== Fatty acyl-CoA synthetase and RNA processing-associated kinase 1 (FRK1) in Saccharomyces cerevisiae ==

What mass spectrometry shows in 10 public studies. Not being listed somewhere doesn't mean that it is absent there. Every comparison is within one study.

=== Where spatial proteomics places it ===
cytosol  yeast cells

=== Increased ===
wild-type Saccharomyces cerevisiae cells grown in SCD medium | rpn4 deletion vs wild type, both untreated | 1.8x (n=4)
Saccharomyces cerevisiae cells | 2 h recovery vs YPE growth, wild type | 5.3x (n=3)

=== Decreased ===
soluble fraction of Saccharomyces cerevisiae cultures | 42 °C for 30 min then recovery at 25 °C vs 25 °C | 3.9x (n=3)
Saccharomyces cerevisiae BY4741 cells | 2 h glycerol at 37°C vs glucose, wild type | 3.6x (n=4)
Saccharomyces cerevisiae cells | ethanol vs glucose as carbon source, wild type | 1.7x (n=4)

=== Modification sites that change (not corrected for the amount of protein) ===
S335 phosphorylation (Q03002): Saccharomyces cerevisiae cells grown in synthetic dextrose complete medium | rapamycin for 1 h vs untreated, in npr1 deletion cells | 1.5x higher (n=3)
S352 phosphorylation (Q03002): Saccharomyces cerevisiae wild-type cells grown in synthetic dextrose complete medium | nitrogen starvation vs exponential growth, wild type | 3.2x lower (n=6)
S403 phosphorylation (Q03002): Saccharomyces cerevisiae wild-type cells grown in synthetic dextrose complete medium | nitrogen starvation vs exponential growth, wild type | 2.2x lower (n=6)
S416 phosphorylation (Q03002): Saccharomyces cerevisiae BY4741 cells | starvation vs exponential growth | quantified only in Exponential (n=2)
S416 and/or S419 phosphorylation (Q03002): Saccharomyces cerevisiae wild-type cells grown in synthetic dextrose complete medium | nitrogen starvation vs exponential growth, wild type | 1.8x lower (n=6)
S439 phosphorylation (Q03002): Saccharomyces cerevisiae cells grown in SD medium | heat shock vs exponential growth, both untreated | quantified only in exponential untreated (n=3)
S439 phosphorylation (Q03002): Saccharomyces cerevisiae BY4741 cells | starvation vs exponential growth | quantified only in Exponential (n=2)
S441 phosphorylation (Q03002): Saccharomyces cerevisiae wild-type cells grown in synthetic dextrose complete medium | nitrogen starvation vs exponential growth, wild type | 1.6x higher (n=6)
S576 phosphorylation (Q03002): Saccharomyces cerevisiae wild-type cells grown in synthetic dextrose complete medium | nitrogen starvation vs exponential growth, wild type | 2x lower (n=6)
S69 phosphorylation (Q03002): Saccharomyces cerevisiae wild-type cells grown in synthetic dextrose complete medium | nitrogen starvation vs exponential growth, wild type | 1.6x lower (n=6)
S735 phosphorylation (Q03002): Saccharomyces cerevisiae cells grown in synthetic dextrose complete medium | rapamycin for 1 h vs untreated, in npr1 deletion cells | 1.5x higher (n=3)
S826 phosphorylation (Q03002): Saccharomyces cerevisiae wild-type cells grown in synthetic dextrose complete medium | nitrogen starvation vs exponential growth, wild type | 2.5x lower (n=6)
S845 phosphorylation (Q03002): Saccharomyces cerevisiae wild-type cells grown in synthetic dextrose complete medium | nitrogen starvation vs exponential growth, wild type | 1.8x lower (n=6)
T209 phosphorylation (Q03002): Saccharomyces cerevisiae wild-type cells grown in synthetic dextrose complete medium | nitrogen starvation vs exponential growth, wild type | 1.6x lower (n=6)
T209 phosphorylation (Q03002): Saccharomyces cerevisiae BY4741 cells | starvation vs exponential growth | quantified only in Exponential (n=2)
T578 phosphorylation (Q03002): Saccharomyces cerevisiae wild-type cells grown in synthetic dextrose complete medium | nitrogen starvation vs exponential growth, wild type | 1.6x lower (n=6)